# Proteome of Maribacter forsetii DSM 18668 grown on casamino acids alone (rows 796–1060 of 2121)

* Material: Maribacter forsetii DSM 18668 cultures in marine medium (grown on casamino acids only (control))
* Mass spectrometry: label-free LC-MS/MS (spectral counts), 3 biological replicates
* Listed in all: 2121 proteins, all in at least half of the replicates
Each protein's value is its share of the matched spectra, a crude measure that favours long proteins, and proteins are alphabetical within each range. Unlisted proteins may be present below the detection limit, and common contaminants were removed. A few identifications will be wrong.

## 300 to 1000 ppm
WP_024481982.1 (thioredoxin); WP_036150523.1 (6-carboxytetrahydropterin synthase); WP_036150728.1 (aminoglycoside phosphotransferase family protein); WP_036150937.1 (hypothetical protein); WP_036150941.1 (hypothetical protein); WP_036151068.1 (regulatory iron-sulfur-containing complex subunit RicT); WP_036151072.1 (CoA transferase subunit A); WP_036151115.1 (thiamine-phosphate kinase); WP_036151164.1 (hemolysin family protein); WP_036151271.1 (guanylate kinase).
WP_036151277.1 (inorganic phosphate transporter); WP_036151369.1 (hypothetical protein); WP_036151497.1 (transcription-repair coupling factor); WP_036151624.1 (Coenzyme F420 hydrogenase/dehydrogenase, beta subunit C-terminal domain); WP_036151628.1 (glycosyltransferase); WP_036151684.1 (FdhF/YdeP family oxidoreductase); WP_036151743.1 (Dabb family protein); WP_036151755.1 (hypothetical protein); WP_036151889.1 (cbb3-type cytochrome c oxidase subunit I); WP_036151909.1 (Holliday junction branch migration protein RuvA).
WP_036151931.1 (SCO family protein); WP_036151957.1 (thioredoxin domain-containing protein); WP_036152165.1 (preprotein translocase subunit SecY); WP_036152407.1 (hypothetical protein); WP_036152662.1 (SDR family oxidoreductase); WP_036152810.1 (phosphate--nucleotide phosphotransferase); WP_036152916.1 (excinuclease ABC subunit UvrB); WP_036152947.1 (peptide deformylase); WP_036152949.1 (DUF5606 domain-containing protein); WP_036153024.1 (hypothetical protein).
WP_036153068.1 (KpsF/GutQ family sugar-phosphate isomerase); WP_036153071.1 (23S rRNA pseudouridine(2604) synthase RluF); WP_036153149.1 (response regulator); WP_036153332.1 (M23 family metallopeptidase); WP_036153411.1 (bifunctional oligoribonuclease/PAP phosphatase NrnA); WP_036153443.1 (signal peptidase I); WP_036153468.1 (glucosamine-6-phosphate deaminase); WP_036153473.1 (N-acetylmuramic acid 6-phosphate etherase); WP_036153541.1 (glycosyltransferase family 4 protein); WP_036153636.1 (S1-like domain-containing RNA-binding protein).
WP_036153774.1 (hypothetical protein); WP_036153937.1 (hypothetical protein); WP_036154079.1 (methionyl-tRNA formyltransferase); WP_036154134.1 (Gfo/Idh/MocA family oxidoreductase); WP_036154151.1 (DUF937 domain-containing protein); WP_036154166.1 (J domain-containing protein); WP_036154201.1 (acyl-ACP--UDP-N-acetylglucosamine O-acyltransferase); WP_036154218.1 (histidinol dehydrogenase); WP_036154228.1 (1-(5-phosphoribosyl)-5-[(5-phosphoribosylamino)methylideneamino]imidazole-4-carboxamide isomerase); WP_036154275.1 (cysteine synthase CysM).
WP_036154326.1 (hypothetical protein); WP_036154338.1 (hydroxyethylthiazole kinase); WP_036154461.1 (DUF4494 domain-containing protein); WP_036154547.1 (DEAD/DEAH box helicase); WP_036154632.1 (glycosyl hydrolase); WP_036154802.1 (hypothetical protein); WP_036154833.1 (transaldolase); WP_036154852.1 (hypothetical protein); WP_036154854.1 (bacillithiol system redox-active protein YtxJ); WP_036154864.1 (protein-L-isoaspartate(D-aspartate) O-methyltransferase).
WP_036154989.1 (carboxylating nicotinate-nucleotide diphosphorylase); WP_036155060.1 (6-phosphogluconolactonase); WP_036155083.1 (tRNA (N(6)-L-threonylcarbamoyladenosine(37)-C(2))-methylthiotransferase MtaB); WP_036155087.1 (type B 50S ribosomal protein L31); WP_036155184.1 (YceI family protein); WP_036155282.1 (SDR family oxidoreductase); WP_036155293.1 (alpha/beta hydrolase); WP_036155343.1 (formylglycine-generating enzyme family protein); WP_036155416.1 (DNA starvation/stationary phase protection protein); WP_036155515.1 (GMC family oxidoreductase).
WP_036155547.1 (acetate kinase); WP_036155633.1 (acyl-CoA dehydrogenase); WP_036155710.1 (alkaline phosphatase family protein); WP_036155711.1 (metabolite traffic protein EboE); WP_036155713.1 (3-dehydroquinate synthase); WP_036155715.1 (tRNA-(ms[2]io[6]A)-hydroxylase); WP_036155751.1 (1,4-alpha-glucan branching protein GlgB); WP_036155822.1 (TIM barrel protein); WP_036155848.1 (30S ribosomal protein S12 methylthiotransferase RimO); WP_036155974.1 (anthranilate phosphoribosyltransferase).
WP_036155983.1 (M20/M25/M40 family metallo-hydrolase); WP_036156033.1 (anti-sigma factor); WP_036156039.1 (lipoyl synthase); WP_036156043.1 (ATP-binding protein); WP_036156073.1 (hypothetical protein); WP_036156095.1 (hypothetical protein); WP_036156106.1 (M15 family metallopeptidase); WP_036156193.1 (16S rRNA (cytosine(1402)-N(4))-methyltransferase RsmH); WP_036156260.1 (DUF5723 family protein); WP_036156266.1 (aminotransferase class I/II-fold pyridoxal phosphate-dependent enzyme).
WP_036156301.1 (bifunctional aspartate kinase/homoserine dehydrogenase I); WP_036156327.1 (inorganic diphosphatase); WP_036156427.1 (hypothetical protein); WP_036156656.1 (transglutaminase family protein); WP_036156686.1 (AraC family transcriptional regulator); WP_036156746.1 (HlyD family efflux transporter periplasmic adaptor subunit); WP_036156773.1 (sigma-54 dependent transcriptional regulator); WP_036156884.1 (argininosuccinate synthase); WP_036156953.1 (hypothetical protein); WP_036156979.1 (NAD(P)/FAD-dependent oxidoreductase).
WP_036157164.1 (single-stranded DNA-binding protein); WP_036157228.1 (alpha/beta hydrolase-fold protein); WP_036157307.1 (nitronate monooxygenase); WP_036157365.1 (metallophosphoesterase family protein); WP_036157397.1 (hypothetical protein); WP_036157415.1 (universal stress protein); WP_036157502.1 (SDR family oxidoreductase); WP_036157752.1 (NAD kinase); WP_036157955.1 (tRNA guanosine(34) transglycosylase Tgt); WP_036158633.1 (M28 family peptidase).
WP_036158734.1 (tRNA (N6-isopentenyl adenosine(37)-C2)-methylthiotransferase MiaB); WP_051941883.1 (DNA sulfur modification protein DndD); WP_157486472.1 (alpha/beta hydrolase); WP_157486614.1 (gliding motility-associated protein GldE); WP_245233072.1 (PEP/pyruvate-binding domain-containing protein).

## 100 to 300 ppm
WP_013305172.1 (translation initiation factor IF-1); WP_027064347.1 (cold-shock protein); WP_036150509.1 (imelysin family protein); WP_036150525.1 (hypothetical protein); WP_036150581.1 (alanine racemase); WP_036150589.1 (ABC transporter ATP-binding protein); WP_036150610.1 (acetyl-CoA carboxylase biotin carboxyl carrier protein); WP_036150647.1 (AraC family transcriptional regulator); WP_036150761.1 (hypothetical protein); WP_036150776.1 (tRNA dihydrouridine synthase DusB); WP_036150838.1 (OmpH family outer membrane protein); WP_036150862.1 (23S rRNA (adenine(1618)-N(6))-methyltransferase RlmF); WP_036150907.1 (GH3 auxin-responsive promoter family protein); WP_036150917.1 (glucose-1-phosphate thymidylyltransferase RfbA); WP_036150993.1 (ABC transporter ATP-binding protein).
WP_036150999.1 (F0F1 ATP synthase subunit A); WP_036151028.1 (dUTP diphosphatase); WP_036151033.1 (DUF4292 domain-containing protein); WP_036151074.1 (CoA transferase subunit B); WP_036151124.1 (cysteine desulfurase); WP_036151185.1 (oxygen-dependent coproporphyrinogen oxidase); WP_036151261.1 (DinB family protein); WP_036151305.1 (efflux RND transporter permease subunit); WP_036151323.1 (polyprenyl synthetase family protein); WP_036151327.1 (metal-dependent transcriptional regulator); WP_036151404.1 (agmatinase); WP_036151414.1 (NAD-dependent epimerase/dehydratase family protein); WP_036151482.1 (DUF1800 domain-containing protein); WP_036151524.1 (lysophospholipid acyltransferase family protein); WP_036151530.1 (NINE protein).
WP_036151548.1 (tetratricopeptide repeat protein); WP_036151626.1 (polysaccharide pyruvyl transferase family protein); WP_036151753.1 (DNA mismatch repair protein MutS); WP_036151772.1 (alkylphosphonate utilization protein); WP_036151882.1 (cytochrome c); WP_036151913.1 (glycine cleavage system protein GcvH); WP_036151953.1 (tRNA (adenosine(37)-N6)-threonylcarbamoyltransferase complex dimerization subunit type 1 TsaB); WP_036151993.1 (GH3 auxin-responsive promoter family protein); WP_036152006.1 (pyridoxine 5'-phosphate synthase); WP_036152039.1 (sigma-70 family RNA polymerase sigma factor); WP_036152189.1 (arginine deiminase family protein); WP_036152195.1 (molybdopterin-dependent oxidoreductase); WP_036152248.1 (M20/M25/M40 family metallo-hydrolase); WP_036152397.1 (SDR family oxidoreductase); WP_036152446.1 (peroxiredoxin-like family protein).
WP_036152493.1 (TonB-dependent receptor); WP_036152503.1 (DUF885 domain-containing protein); WP_036152552.1 (GTP cyclohydrolase I FolE); WP_036152667.1 (mannonate dehydratase); WP_036152796.1 (ATP-binding cassette domain-containing protein); WP_036152857.1 (hydroxymethylglutaryl-CoA lyase); WP_036152874.1 (M1 family aminopeptidase); WP_036152890.1 (DUF1456 family protein); WP_036152914.1 (Hsp20/alpha crystallin family protein); WP_036152921.1 (hypothetical protein); WP_036153009.1 (DEAD/DEAH box helicase); WP_036153098.1 (phytoene desaturase family protein); WP_036153114.1 (response regulator); WP_036153304.1 (THUMP domain-containing protein); WP_036153347.1 (GAF domain-containing sensor histidine kinase).
WP_036153407.1 (aminoacyl-histidine dipeptidase); WP_036153489.1 (tRNA (adenosine(37)-N6)-threonylcarbamoyltransferase complex transferase subunit TsaD); WP_036153514.1 (hypothetical protein); WP_036153612.1 (DUF294 nucleotidyltransferase-like domain-containing protein); WP_036153713.1 (hypothetical protein); WP_036153737.1 (thioredoxin-dependent thiol peroxidase); WP_036153753.1 (BatA domain-containing protein); WP_036153760.1 (Ig-like domain-containing protein); WP_036153771.1 (hypothetical protein); WP_036153855.1 (NAD(P)H-dependent oxidoreductase); WP_036153861.1 (penicillin acylase family protein); WP_036153941.1 (FMN-binding glutamate synthase family protein); WP_036154053.1 (SusC/RagA family TonB-linked outer membrane protein); WP_036154104.1 (galactokinase); WP_036154205.1 (UDP-3-O-(3-hydroxymyristoyl)glucosamine N-acyltransferase).
WP_036154281.1 (hypothetical protein); WP_036154298.1 (RNA polymerase sigma factor RpoD/SigA); WP_036154304.1 (DEAD/DEAH box helicase); WP_036154330.1 (carboxypeptidase-like regulatory domain-containing protein); WP_036154363.1 (SDR family oxidoreductase); WP_036154413.1 (PQQ-dependent sugar dehydrogenase); WP_036154421.1 (PspA/IM30 family protein); WP_036154482.1 (NADP-dependent oxidoreductase); WP_036154536.1 (iron-containing alcohol dehydrogenase); WP_036154645.1 (nicotinate phosphoribosyltransferase); WP_036154650.1 (phosphoribosyltransferase family protein); WP_036154706.1 (DUF1444 family protein); WP_036154799.1 (sugar kinase); WP_036154862.1 (phosphoglycerate mutase family protein); WP_036154890.1 (bifunctional phosphopantothenoylcysteine decarboxylase/phosphopantothenate--cysteine ligase CoaBC).
WP_036154976.1 (DUF6495 family protein); WP_036155175.1 (aminotransferase class V-fold PLP-dependent enzyme); WP_036155319.1 (TIGR00266 family protein); WP_036155462.1 (uracil phosphoribosyltransferase); WP_036155584.1 (SDR family oxidoreductase); WP_036155627.1 (acyl-CoA thioesterase II); WP_036155672.1 (threonine synthase); WP_036155718.1 (exopolyphosphatase); WP_036155813.1 (tRNA 2-thiouridine(34) synthase MnmA); WP_036155867.1 (fumarylacetoacetate hydrolase family protein); WP_036155871.1 (3'-5' exonuclease); WP_036155905.1 (S1/P1 nuclease); WP_036155909.1 (Cof-type HAD-IIB family hydrolase); WP_036155958.1 (alanine/glycine:cation symporter family protein); WP_036155964.1 (rhodanese-like domain-containing protein).
WP_036156005.1 (hypothetical protein); WP_036156119.1 (class I SAM-dependent methyltransferase); WP_036156167.1 (YpdA family putative bacillithiol disulfide reductase); WP_036156185.1 (UDP-N-acetylmuramoyl-L-alanine--D-glutamate ligase); WP_036156305.1 (sulfatase); WP_036156319.1 (deoxynucleoside kinase); WP_036156347.1 (L-histidine N(alpha)-methyltransferase); WP_036156351.1 (aminotransferase class V-fold PLP-dependent enzyme); WP_036156364.1 (ATP-binding cassette domain-containing protein); WP_036156399.1 (MotA/TolQ/ExbB proton channel family protein); WP_036156405.1 (glutamate synthase large subunit); WP_036156452.1 (glutamate-1-semialdehyde 2,1-aminomutase); WP_036156482.1; WP_036156649.1 (response regulator); WP_036156653.1 (circularly permuted type 2 ATP-grasp protein).
WP_036157051.1 (glycerate kinase); WP_036157149.1 (pitrilysin family protein); WP_036157158.1 (pyridoxal-phosphate dependent enzyme); WP_036157174.1 (cupin-like domain-containing protein); WP_036157217.1 (DUF4270 domain-containing protein); WP_036157230.1 (DNA repair protein RadA); WP_036157249.1 (ankyrin repeat domain-containing protein); WP_036157257.1 (protein phosphatase 2C domain-containing protein); WP_036157316.1 (lactonase family protein); WP_036157330.1 (NAD(P)H-dependent glycerol-3-phosphate dehydrogenase); WP_036157412.1 (SulP family inorganic anion transporter); WP_036158283.1 (DNA-directed RNA polymerase subunit omega); WP_036158568.1 (NUDIX domain-containing protein); WP_051941666.1 (glycosyltransferase); WP_051941672.1 (hypothetical protein).
WP_051941695.1 (family 16 glycosylhydrolase); WP_051941720.1 (ATP-binding protein); WP_051941724.1 (hypothetical protein); WP_051941926.1 (outer membrane beta-barrel family protein); WP_157486485.1 (glycoside hydrolase family 3 N-terminal domain-containing protein); WP_157486491.1 (peptide chain release factor 2); WP_157486495.1 (hypothetical protein); WP_209435184.1 (bifunctional phosphoribosyl-AMP cyclohydrolase/phosphoribosyl-ATP diphosphatase HisIE); WP_209435187.1 (LytTR family DNA-binding domain-containing protein); WP_209435190.1 (acyl-CoA thioesterase); WP_245232993.1 (hypothetical protein); WP_245233009.1 (GDSL-type esterase/lipase family protein); WP_245233020.1 (M14 family metallopeptidase); WP_245233052.1 (BamA/TamA family outer membrane protein); WP_262493323.1 (DinB family protein).